TG 22:4_40:2

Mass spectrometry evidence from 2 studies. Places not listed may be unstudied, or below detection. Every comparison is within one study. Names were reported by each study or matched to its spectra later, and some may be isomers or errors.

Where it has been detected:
liver (Mus musculus): 1 study
liver tumor (Mus musculus): 1 study

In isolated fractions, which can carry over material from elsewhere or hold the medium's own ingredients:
SH-SY5Y cells, endolysosomes (Homo sapiens): 1 study

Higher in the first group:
liver of adult male C57BL/6N mice | high fat diet vs control diet, both PBS injected | 10-fold (n=4)